**Metabolite changes in activated CD4+ T cells from Fbxo7-deficient versus wild-type mice**

Fbxo7 is an F-box protein that acts as a substrate adaptor for SCF ubiquitin ligases and also helps assemble cyclin D–Cdk6 complexes, raising Cdk6 activity; Cdk6 can phosphorylate and restrain the glycolytic enzyme PFKP. Splenic CD4+ T cells from mice homozygous for the Fbxo7 LacZ gene-trap allele, which reduces Fbxo7, were compared with those from wild-type mice. Both were activated for 48 hours with anti-CD3 and anti-CD28 before polar metabolites were measured by untargeted HILIC LC-MS.

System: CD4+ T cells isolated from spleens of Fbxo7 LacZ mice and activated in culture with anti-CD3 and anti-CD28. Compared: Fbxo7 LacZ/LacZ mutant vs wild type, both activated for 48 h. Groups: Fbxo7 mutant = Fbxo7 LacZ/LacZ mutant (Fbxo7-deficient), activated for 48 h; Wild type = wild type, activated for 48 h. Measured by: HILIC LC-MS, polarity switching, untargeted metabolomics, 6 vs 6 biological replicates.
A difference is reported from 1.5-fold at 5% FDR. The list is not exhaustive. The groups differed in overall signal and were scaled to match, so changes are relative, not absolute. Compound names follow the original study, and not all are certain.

Of 141 compounds tested, 21 were higher and 9 lower in “Fbxo7 mutant” than in “Wild type”.

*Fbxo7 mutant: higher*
  4-Guanidinobutanoic acid: 2.9-fold
  Cystine: 2.6-fold
  Thiamine: 2.6-fold
  Adenosine: 2.5-fold
  gamma-Glutamylcysteine: 2.4-fold
  Citrulline: 2.4-fold
  Hypoxanthine: 2.2-fold
  Glucose: 2.1-fold
  cAMP: 2-fold
  Dihydroxyacetone phosphate: 2-fold
  Lactic acid: 1.9-fold
  Orotic acid: 1.9-fold
  Pyruvic acid: 1.8-fold
  N-Acetylneuraminic acid: 1.7-fold
  Quinolinic acid: 1.7-fold
  Glycerophosphocholine: 1.7-fold
  Gluconic acid: 1.6-fold
  Phosphoenolpyruvic acid: 1.6-fold
  Xanthine: 1.6-fold
  2-Phosphoglyceric acid or 3-Phosphoglyceric acid: 1.6-fold
  Guanidoacetic acid: 1.6-fold

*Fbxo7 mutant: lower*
  Glycerophosphoinositol: 2.5-fold
  beta-Citrylglutamic acid: 2.2-fold
  N-Acetylaspartylglutamic acid: 2-fold
  Betaine: 1.9-fold
  NADP+: 1.7-fold
  Succinyladenosine: 1.7-fold
  dTTP: 1.7-fold
  N-Acetylarginine: 1.6-fold
  Orotidine: 1.6-fold

Lactate, pyruvate, phosphoenolpyruvate, phosphoglycerate and dihydroxyacetone phosphate are higher in the mutant cells, consistent with raised glycolytic flux. Purine breakdown products such as hypoxanthine, xanthine and adenosine rise while the pyrimidine intermediates dTTP and orotidine fall, and several arginine-related metabolites such as citrulline, 4-guanidinobutanoate and N-acetylarginine shift. The mutation is germline, and Fbxo7-deficient T cells survive and activate less well, so some differences may reflect altered viability or T cell subset composition as well as a direct effect on metabolism.